**Psmd2 – 26S proteasome non-ATPase regulatory subunit 2 in Rattus norvegicus**

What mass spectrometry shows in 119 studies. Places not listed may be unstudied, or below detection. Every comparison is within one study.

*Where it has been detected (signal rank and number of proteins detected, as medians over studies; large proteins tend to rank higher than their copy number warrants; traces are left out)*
* spermatocytes [rank 83 of 4300 (1 study)]
* spermatids [rank 87 of 4200 (1 study)]
* RCS cells [rank 120 of 3400 (1 study)]
* thymus [rank 130 of 3800 (1 study)]
* PC12 cells [rank 140 of 3600 (3 studies, 24 to 400)]
* Sertoli cells [rank 170 of 4400 (1 study)]
* neurointermediate lobe of pituitary [rank 220 of 7400 (2 studies, 170 to 270)]
* cardiomyocyte-neuron co-culture [rank 140 of 2500 (1 study)]
* heart primordium [rank 260 of 7200 (1 study)]
* oligodendrocyte precursor cells [rank 180 of 3400 (1 study)]
* primitive heart tube [rank 270 of 7100 (1 study)]
* INS-1E cells [rank 300 of 6300 (2 studies, 200 to 410)]
* INS-1 832/13 cells [rank 230 of 3200 (1 study)]
* cultured neuronal cells [rank 370 of 6300 (1 study)]
* right atrium [rank 360 of 5700 (1 study)]
* cortical neurons [rank 280 of 3300 (2 studies, 210 to 350)]
* left atrium [rank 380 of 5600 (1 study)]
* lateral septum [rank 310 of 3800 (1 study)]
* cardiac fibroblasts [rank 280 of 2800 (1 study)]
* cardiomyocytes [rank 310 of 3500 (4 studies, 190 to 680)]
* INS-1 cells [rank 390 of 5000 (1 study)]
* left ventricle [rank 460 of 5400 (1 study)]
* astrocytes [rank 300 of 2200 (2 studies, 220 to 380)]
* ovary [rank 320 of 2400 (1 study)]
* C6 cells [rank 230 of 1100 (2 studies, 150 to 310)]
* NR8383 cells [rank 440 of 3700 (2 studies, 300 to 580)]
* visual cortex [rank 330 of 1900 (1 study)]
* NR8383 macrophages [rank 280 of 1300 (1 study)]
* ependymal cells [rank 260 of 1100 (1 study)]
* heart left ventricle [rank 460 of 3300 (4 studies, 210 to 880)]
* medial amygdala [rank 570 of 4500 (1 study)]
* frontal cortex [rank 650 of 5800 (2 studies, 320 to 980)]
* prostate [rank 540 of 3900 (1 study)]
* right ventricle [rank 530 of 3200 (2 studies, 460 to 600)]
* medial prefrontal cortex [rank 650 of 4500 (1 study)]
* heart ventricle [rank 460 of 2100 (1 study)]
* hippocampus [rank 680 of 4200 (10 studies, middle half 570 to 860)]
* neocortex [rank 630 of 3300 (1 study)]
* spinal cord [rank 860 of 5500 (4 studies, 140 to 1300)]
* cochlea [rank 520 of 2000 (1 study)]
* testis [rank 640 of 3000 (4 studies, 520 to 680)]
* nucleus accumbens [rank 970 of 5900 (2 studies, 620 to 1300)]
* plantaris muscle [rank 420 of 1100 (1 study)]
* cerebellum molecular layer [rank 940 of 5100 (1 study)]
* cerebellar white matter [rank 960 of 4900 (1 study)]
* brain [rank 790 of 3200 (9 studies, middle half 540 to 1000)]
* liver [rank 800 of 3000 (14 studies, middle half 480 to 900)]
* cerebrospinal fluid [rank 470 of 990 (1 study)]
* primary hepatocytes [rank 700 of 2200 (1 study)]
* biotube graft [rank 610 of 1600 (1 study)]
* lung [rank 1100 of 5100 (3 studies, 830 to 1100)]
* skeletal muscle [rank 780 of 2600 (2 studies, 700 to 850)]
* heart [rank 880 of 3100 (12 studies, middle half 470 to 990)]
* cerebral cortex [rank 1000 of 3900 (1 study)]
* spleen [rank 830 of 2600 (1 study)]
* bronchoalveolar lavage fluid [rank 540 of 1100 (1 study)]
* bone marrow mesenchymal stromal cells [rank 1400 of 7300 (1 study)]
* atrial cardiomyocytes [rank 1100 of 4400 (1 study)]
* kidney [rank 1100 of 4000 (6 studies, 600 to 1300)]
* glomerulus [rank 1400 of 6200 (1 study)]
* submandibular gland [rank 1200 of 4700 (1 study)]
* liver microtissues [rank 540 of 880 (1 study)]
* colon [rank 780 of 1800 (1 study)]
* kidney tubules [rank 1500 of 5900 (1 study)]
* trigeminal ganglion [rank 1400 of 4800 (1 study)]
* muscle [rank 860 of 1400 (1 study)]

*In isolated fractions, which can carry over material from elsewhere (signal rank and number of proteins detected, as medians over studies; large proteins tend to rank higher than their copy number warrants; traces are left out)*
* brain, synaptic vesicles [rank 130 of 3200 (1 study)]
* cultured neurons, membranes [rank 120 of 2300 (1 study)]
* INS-1E cells, cytoplasm [rank 230 of 6800 (1 study)]
* liver, microsomes [rank 290 of 5400 (1 study)]
* frontal cortex, synaptosomes [rank 500 of 6700 (1 study)]
* cultured neuronal cells, culture medium [rank 330 of 2900 (1 study)]
* prefrontal cortex, cytosol [rank 230 of 1200 (2 studies)]
* PC12 cells, culture medium [rank 280 of 1600 (2 studies, 230 to 330)]
* hippocampus, synaptoneurosomes [rank 520 of 3800 (1 study)]
* spermatids, manchette [rank 360 of 1700 (1 study)]
* INS-1E cells, membranes [rank 900 of 9300 (1 study)]
* cardiomyocytes, membranes and myofilaments [rank 430 of 1500 (1 study)]
* INS-1E cells, nucleus [rank 1200 of 9300 (1 study)]
* hippocampus, synaptosomes [rank 610 of 2100 (1 study)]
* L6 myoblasts, membranes [rank 1400 of 6200 (1 study)]

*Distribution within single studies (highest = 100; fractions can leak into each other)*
* testis 100, brain 55, skeletal muscle 53, liver 52, down to heart 33
* fractions of INS-1E cells: cytoplasm 100, whole 43, membranes 18, nucleus 18

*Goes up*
* membrane-enriched fraction of rat L6 myoblast cell line differentiated into myotubes; 3 days of differentiation vs undifferentiated myoblasts: 1.7× (n=3)
* membrane-enriched fraction of rat L6 myoblast cell line differentiated into myotubes; 7-day myotubes vs undifferentiated myoblasts: 1.9× (n=3)

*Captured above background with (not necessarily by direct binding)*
* anti-AKAP2 immunoprecipitations from primary rat cardiac fibroblasts; AKAP2 immunoprecipitation vs control IgG: 3.2× (n=3)
* streptavidin pull-downs from adult rat cardiomyocytes expressing Cavβ2b-V5-APEX2, treated with biotin-phenol; biotinylated (+H2O2) vs non-activated (-H2O2) Cavβ2b-APEX2 pull-down: quantified only in with H2O2 (n=3)
* RFP-Trap pull-downs from neonatal rat ventricular myocytes; PDE2A2-mCherry pull-down vs mCherry alone: 3.8× (n=3)
* RFP-Trap pull-downs from neonatal rat ventricular myocytes; PDE3A1-mCherry pull-down vs mCherry alone: 34× (n=3)
* RFP-Trap pull-downs from neonatal rat ventricular myocytes; PDE3A2-mCherry pull-down vs mCherry alone: 3.9× (n=3)

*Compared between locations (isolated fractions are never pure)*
* Rattus norvegicus brain; synaptic vesicle fraction vs synaptosome fraction: 1.7× higher (n=3)
* femoral bone tissue of rats; defect callus with scaffold vs contralateral bone, diabetic rats, 21 days: 1.8× lower (n=4)
* Rattus norvegicus INS-1E cells; cytoplasm vs total lysate: 1.8× higher (n=3)
* Rattus norvegicus INS-1E cells; membrane fraction vs total lysate: 2.9× lower (n=3)
* Rattus norvegicus INS-1E cells; nucleus vs total lysate: 2.4× lower (n=3)
* Rattus norvegicus; testis vs kidney: 1.8× higher (n=4)
* Rattus norvegicus; testis vs liver: 1.6× higher (n=3)

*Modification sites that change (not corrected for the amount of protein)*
* S17 phosphorylation (Q4FZT9): differentiated rat L6 myotubes; thapsigargin vs untreated: 6.1× higher (n=4)